Title: GPX4, Phospholipid hydroperoxide glutathione peroxidase GPX4 in Homo sapiens (entries 1 to 230 of 920)

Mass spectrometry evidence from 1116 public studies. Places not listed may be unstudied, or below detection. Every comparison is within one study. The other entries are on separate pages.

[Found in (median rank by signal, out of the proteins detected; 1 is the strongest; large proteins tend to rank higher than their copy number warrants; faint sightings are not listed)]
* sperm	no. 25 of 2600 (9 studies, middle half 15 to 31)
* NCI-H660 cells	no. 240 of 9500 (1 study)
* prostate tumor orthograft (Homo sapiens with Mus musculus)	no. 150 of 3000 (1 study)
* telencephalic organoids	no. 250 of 5900 (1 study)
* synovial membrane	no. 280 of 7000 (1 study)
* HEL cells	no. 350 of 5500 (1 study)
* brainstem	no. 310 of 4000 (1 study)
* thoracic aorta	no. 470 of 6800 (1 study)
* skin-derived mast cells	no. 420 of 4100 (1 study)
* mammary xenograft tumor (Homo sapiens with Mus musculus)	no. 640 of 8100 (1 study)
* lens	no. 210 of 880 (2 studies, 200 to 220)
* skin mast cells	no. 390 of 2900 (1 study)
* WM239A cells	no. 630 of 7200 (1 study)
* retinal pigment epithelium	no. 630 of 7100 (1 study)
* KURAMOCHI cells	no. 540 of 5100 (1 study)
* adipose tissue mast cells	no. 420 of 3000 (1 study)
* CD4+CCR6+ T cells	no. 570 of 5000 (1 study)
* frontal cortex	no. 500 of 3500 (6 studies, 420 to 1000)
* OVSAHO cells	no. 610 of 5000 (1 study)
* semen	no. 330 of 1300 (2 studies, 110 to 540)
* amygdala	no. 380 of 1700 (1 study)
* cerebellum	no. 570 of 3700 (5 studies, 560 to 1000)
* patient-derived glioblastoma cells	no. 600 of 4100 (1 study)
* double-positive cells	no. 710 of 5800 (1 study)
* dentate gyrus	no. 660 of 4900 (1 study)
* mesangial cells	no. 790 of 6800 (1 study)
* Ewing sarcoma cells	no. 830 of 7300 (1 study)
* HMy2.C1R cells	no. 860 of 7700 (1 study)
* subcutaneous adipose tissue	no. 550 of 3100 (4 studies, 330 to 910)
* iPSC-derived retinal pigment epithelium	no. 880 of 7600 (1 study)
* sensorimotor cortex	no. 590 of 3200 (1 study)
* left atrium	no. 760 of 5300 (1 study)
* right atrium	no. 770 of 5200 (2 studies, 740 to 790)
* Merkel cell carcinoma xenograft tumor (Homo sapiens with Mus musculus)	no. 1100 of 11000 (1 study)
* intestinal organoid monolayers (Homo sapiens with microbial community)	no. 860 of 6300 (1 study)
* neurons	no. 830 of 5800 (1 study)
* cardiac endothelial cells	no. 1000 of 8400 (1 study)
* temporal lobe	no. 680 of 3800 (1 study)
* soleus muscle	no. 770 of 4700 (2 studies, 490 to 1000)
* medulla oblongata	no. 610 of 2900 (1 study)
* neural progenitor cells	no. 910 of 6500 (4 studies, 380 to 1500)
* pancreatic neuroendocrine neoplasm	no. 960 of 7000 (1 study)
* iPSC-derived dopaminergic neurons	no. 1100 of 8800 (1 study)
* middle temporal gyrus	no. 660 of 3200 (1 study)
* cerebral cortex	no. 860 of 5500 (5 studies, 720 to 1200)
* kidney cortex	no. 810 of 4600 (2 studies, 670 to 940)
* brain organoids (Homo sapiens with Oropouche virus)	no. 860 of 5200 (1 study)
* neural stem cells	no. 1100 of 8400 (2 studies, 990 to 1200)
* olfactory bulb	no. 660 of 3000 (2 studies, 640 to 680)
* substantia nigra	no. 700 of 3200 (4 studies, 650 to 820)
* retina	no. 780 of 4100 (2 studies, 600 to 970)
* iPSC-derived microglia	no. 850 of 4800 (4 studies, 380 to 1400)
* entorhinal cortex	no. 850 of 4800 (1 study)
* mobilized peripheral blood CD34+ cells	no. 1100 of 8300 (1 study)
* left atrial appendage	no. 580 of 2200 (1 study)
* prostate	no. 630 of 2500 (3 studies, 530 to 2200)
* microglia	no. 1100 of 7200 (1 study)
* jejunal enterocytes	no. 990 of 6200 (1 study)
* blood outgrowth endothelial cells	no. 1200 of 8300 (1 study)
* HEK293 Flp-In cells	no. 1200 of 8400 (1 study)
* IGROV1 cells	no. 910 of 5200 (1 study)
* NIH:OVCAR-3 cells	no. 900 of 4900 (1 study)
* glioblastoma stem cells	no. 760 of 3400 (1 study)
* visceral adipose tissue	no. 620 of 2300 (3 studies, 390 to 700)
* perirhinal cortex	no. 910 of 4900 (1 study)
* dorsolateral prefrontal cortex	no. 690 of 2800 (1 study)
* liver endothelial cells	no. 1200 of 8400 (1 study)
* femoral artery	no. 790 of 3600 (1 study)
* induced hepatocytes	no. 1000 of 5900 (1 study)
* platelets	no. 780 of 3500 (5 studies, 730 to 880)
* CA1 region of hippocampus	no. 960 of 5300 (1 study)
* infected red blood cells (Plasmodium falciparum with Homo sapiens)	no. 580 of 1900 (1 study)
* leukemic stem/progenitor cells	no. 1200 of 7800 (1 study)
* prefrontal cortex	no. 540 of 1600 (3 studies, 480 to 1000)
* testis	no. 830 of 3900 (2 studies, 560 to 1100)
* blood	no. 630 of 2200 (2 studies, 540 to 710)
* premotor cortex	no. 820 of 3700 (1 study)
* white matter	no. 680 of 2600 (5 studies, 500 to 1000)
* naive T cells	no. 990 of 5400 (1 study)
* left ventricle	no. 960 of 5000 (5 studies, 660 to 1500)
* lung endothelial cells	no. 1300 of 8500 (1 study)
* SK-OV-3 cells	no. 900 of 4400 (4 studies, 400 to 1800)
* glioblastoma cells	no. 1100 of 6400 (5 studies, 570 to 3000)
* lymph node perfusate	no. 530 of 1500 (1 study)
* CaOV3 cells	no. 980 of 5000 (1 study)
* mature monocyte-derived dendritic cells	no. 850 of 3800 (1 study)
* anterior lens capsule	no. 1000 of 5500 (1 study)
* chronic lymphocytic leukemia cells	no. 860 of 3800 (3 studies, 580 to 1400)
* kidney tubular epithelial cells	no. 1300 of 9200 (1 study)
* brain endothelial cells	no. 1300 of 8500 (1 study)
* gingival fibroblasts (Homo sapiens with Human alphaherpesvirus 1)	no. 1000 of 5200 (1 study)
* liver spheroids	no. 1100 of 5900 (1 study)
* jejunal mucosa	no. 1100 of 6400 (1 study)
* endothelial colony forming cells	no. 1300 of 8300 (1 study)
* iPSC-derived astrocytes (Homo sapiens with JC polyomavirus)	no. 1200 of 7600 (1 study)
* circulating osteoprogenitor cells	no. 760 of 2900 (1 study)
* ovarian tumor	no. 1200 of 7300 (3 studies, 1100 to 2100)
* motor cortex	no. 790 of 3000 (1 study)
* anus	no. 720 of 2600 (1 study)
* MV4-11 cells	no. 1100 of 6300 (6 studies, 670 to 2800)
* memory T cells	no. 1100 of 5500 (1 study)
* choroid plexus organoids	no. 1100 of 6300 (1 study)
* aortic endothelial cells	no. 1100 of 6100 (2 studies, 1100 to 1200)
* monocyte-derived macrophages	no. 1000 of 5000 (8 studies, middle half 850 to 1700)
* breast	no. 950 of 4200 (4 studies, 740 to 1300)
* glioma stem cells	no. 1200 of 7000 (3 studies, 720 to 1700)
* Purkinje cells	no. 860 of 3400 (1 study)
* B cells	no. 790 of 2900 (3 studies, 330 to 1800)
* nasal epithelium ALI culture	no. 970 of 4300 (1 study)
* Hep3B2.1-7 cells	no. 1200 of 6600 (1 study)
* lung adenocarcinoma cells	no. 1300 of 7100 (2 studies, 820 to 1700)
* ES-2 cells	no. 1000 of 4800 (1 study)
* temporal cortex	no. 1000 of 4800 (2 studies, 1000 to 1100)
* red blood cells	no. 420 of 800 (4 studies, 330 to 440)
* differentiated neural progenitor cells	no. 1200 of 5900 (1 study)
* LPS141 cells	no. 1200 of 6600 (1 study)
* bile	no. 680 of 2000 (2 studies)
* kidney tubulointerstitium	no. 1300 of 6800 (1 study)
* low-grade serous ovarian carcinoma cell lines	no. 1100 of 5500 (1 study)
* brain	no. 1000 of 4700 (5 studies, 440 to 1700)
* hippocampus	no. 990 of 4100 (4 studies, 460 to 1000)
* nasal epithelium ALI culture (Homo sapiens with Severe acute respiratory syndrome coronavirus 2)	no. 1000 of 4300 (1 study)
* kidney endothelial cells	no. 1400 of 8500 (1 study)
* K029A cells	no. 1300 of 6600 (1 study)
* prostate cancer organoids	no. 1300 of 7100 (1 study)
* primary hepatocytes	no. 1100 of 4900 (3 studies, 740 to 1900)
* vertebral bone marrow	no. 430 of 760 (1 study)
* HFFF2 cells	no. 1300 of 6700 (1 study)
* interventricular septum	no. 1200 of 5400 (1 study)
* teratoma	no. 910 of 3400 (1 study)
* HUVEC	no. 1200 of 6300 (6 studies, 880 to 2000)
* nasal mucosa	no. 990 of 4000 (1 study)
* meibomian gland carcinoma cells	no. 970 of 3800 (1 study)
* pancreatic ductal adenocarcinoma xenograft (Homo sapiens with Mus musculus)	no. 840 of 2800 (1 study)
* vertebra	no. 1200 of 5700 (1 study)
* cerebral organoids	no. 1200 of 5400 (9 studies, middle half 870 to 1400)
* CD34+ hematopoietic stem/progenitor cells	no. 1300 of 7000 (1 study)
* lentoid bodies	no. 1500 of 8700 (1 study)
* A2780 cells	no. 1400 of 7300 (3 studies, 880 to 3100)
* HEK293T cells (Homo sapiens with Severe acute respiratory syndrome coronavirus 2)	no. 1200 of 5200 (1 study)
* iPSC-derived myoblasts	no. 1200 of 5700 (1 study)
* peripheral blood mononuclear cells	no. 1200 of 5900 (5 studies, 810 to 2800)
* liver metastasis	no. 1400 of 7000 (1 study)
* SW1990 cells	no. 1400 of 7000 (1 study)
* aortic valve	no. 1000 of 3800 (1 study)
* LS180 cells	no. 1700 of 11000 (1 study)
* SW480 cells	no. 1500 of 8200 (4 studies, 830 to 2900)
* NCI-H1975 cells	no. 1500 of 7900 (1 study)
* cytotrophoblast progenitor cells	no. 890 of 2900 (1 study)
* monocyte-derived mature dendritic cells	no. 1000 of 3900 (1 study)
* hepatic progenitor cells	no. 960 of 3400 (1 study)
* bone marrow plasma cells	no. 1200 of 4900 (2 studies, 1100 to 1200)
* NCI-H2030 cells	no. 1300 of 6200 (1 study)
* SKOV3-IP1 cells	no. 1300 of 6300 (1 study)
* HSB-2 cells	no. 960 of 3300 (1 study)
* cervical squamous cell carcinoma cells	no. 1300 of 6300 (1 study)
* LNCaP cells	no. 1300 of 6100 (6 studies, 920 to 2500)
* iPSC-derived neuronal cells	no. 1500 of 7600 (1 study)
* iPSC-derived neurons	no. 1400 of 6800 (6 studies, 1200 to 2700)
* Ewing sarcoma xenograft tumors (Homo sapiens with Mus musculus)	no. 1300 of 5600 (1 study)
* right atrial appendage	no. 1100 of 3900 (1 study)
* kidney	no. 930 of 3000 (9 studies, middle half 830 to 1000)
* SaOS-2 cells	no. 1400 of 7000 (1 study)
* appendix	no. 770 of 2000 (1 study)
* CCRF-CEM cells	no. 1000 of 3600 (1 study)
* macrophages	no. 1000 of 3600 (2 studies, 870 to 1200)
* skin tumor	no. 1400 of 6500 (1 study)
* pancreatic duct-like organoids	no. 1300 of 5200 (2 studies, 1000 to 1500)
* pancreatic stellate cells	no. 630 of 1300 (1 study)
* bronchoalveolar lavage fluid	no. 780 of 2000 (3 studies, 440 to 1400)
* foreskin fibroblasts	no. 1500 of 7200 (1 study)
* dermal fibroblasts	no. 1300 of 5700 (6 studies, 940 to 2400)
* pelvis	no. 1300 of 5400 (1 study)
* mature monocyte-derived dendritic cells (Homo sapiens with human herpesvirus 1)	no. 1100 of 3800 (1 study)
* endothelial cells	no. 1200 of 4300 (1 study)
* monocyte-derived mature dendritic cells (Homo sapiens with Human alphaherpesvirus 1)	no. 1100 of 3900 (1 study)
* adipocytes	no. 1100 of 3700 (2 studies, 890 to 1300)
* JHOC-5 cells	no. 1500 of 6900 (2 studies, 740 to 2200)
* HPAC cells	no. 1400 of 6100 (1 study)
* monocytes	no. 970 of 2900 (4 studies, 820 to 1600)
* SNU-C5 cells (Homo sapiens with Escherichia coli)	no. 1700 of 9100 (1 study)
* T2 cells	no. 1200 of 4700 (1 study)
* metastatic tumor	no. 830 of 2100 (1 study)
* neutrophils	no. 980 of 2900 (5 studies, 470 to 1900)
* heart	no. 960 of 2800 (5 studies, 640 to 1700)
* EBC-1 cells	no. 1500 of 7100 (1 study)
* monocytes (Homo sapiens with Zika virus)	no. 980 of 2800 (1 study)
* upper respiratory tract swabs (Homo sapiens with Severe acute respiratory syndrome coronavirus 2)	no. 640 of 1200 (1 study)
* cerebellar cortex	no. 710 of 1500 (1 study)
* iPSC-derived macrophages	no. 1200 of 4500 (4 studies, 720 to 4200)
* Panc 10.05 cells	no. 1400 of 5500 (1 study)
* mature monocyte-derived dendritic cells (Homo sapiens with human herpesvirus 2)	no. 1100 of 3800 (1 study)
* iPSC-derived cortical neurons	no. 1400 of 5500 (2 studies, 1100 to 1600)
* H441 cells	no. 1600 of 7700 (2 studies, 1400 to 1900)
* air-liquid interface bronchial epithelial cultures (Homo sapiens with Rhinovirus C)	no. 810 of 1900 (1 study)
* MCF7 and T47D cells	no. 1600 of 7400 (1 study)
* AML blasts	no. 1400 of 5800 (2 studies, 980 to 1900)
* iPSC-derived midbrain progenitor cells	no. 1500 of 6700 (1 study)
* differentiated neurons	no. 1100 of 3200 (1 study)
* granulosa cells	no. 1200 of 4200 (2 studies, 920 to 1500)
* monocyte-derived mature dendritic cells (Homo sapiens with Human alphaherpesvirus 2)	no. 1200 of 3900 (1 study)
* SNU-C5 cells	no. 1700 of 8000 (1 study)
* reticulocytes	no. 650 of 1200 (1 study)
* RPTEC/TERT1 cells	no. 1100 of 3300 (2 studies, 980 to 1200)
* liver sinusoidal endothelial cells	no. 1600 of 6800 (1 study)
* right ventricle myocardium	no. 970 of 2600 (1 study)
* tear fluid	no. 990 of 2700 (6 studies, 740 to 1100)
* 2-cell embryo	no. 1500 of 6100 (1 study)
* lymph node	no. 850 of 2000 (1 study)
* NCH82 cells	no. 970 of 2600 (1 study)
* meningioma	no. 880 of 2100 (1 study)
* OCI cells	no. 1000 of 2900 (1 study)
* umbilical vein endothelial cells	no. 1400 of 5600 (4 studies, 970 to 2100)
* urothelial cells (Homo sapiens with BK polyomavirus)	no. 1700 of 7500 (1 study)
* induced regulatory T cells	no. 1100 of 3500 (1 study)
* dental pulp stem cells	no. 1300 of 4400 (1 study)
* coronary artery endothelial cells	no. 1200 of 3900 (4 studies, 620 to 1400)
* iPSC-derived neural cells	no. 1800 of 8300 (1 study)
* bone marrow	no. 1200 of 3800 (2 studies, 650 to 1800)
* U1 cells (Homo sapiens with Human immunodeficiency virus 1)	no. 1600 of 6400 (1 study)
* Capan-2 cells	no. 1400 of 4900 (1 study)
* NCI-H929 cells	no. 1800 of 8500 (1 study)
* rectal cancer	no. 1200 of 4000 (1 study)
* SW620 cells	no. 1700 of 7200 (2 studies, 1600 to 1800)
* iPSC-derived cardiomyocytes	no. 1500 of 6000 (5 studies, 1200 to 2500)
* urothelial cells	no. 1700 of 7500 (1 study)
* Huh7 xenograft tumor (Homo sapiens with Mus musculus)	no. 1300 of 4400 (1 study)
* LGG275 astrocytoma cells	no. 1400 of 5300 (1 study)
* Jurkat cells	no. 1600 of 6500 (14 studies, middle half 1200 to 2500)
* U937 cells	no. 1500 of 5400 (6 studies, 930 to 2200)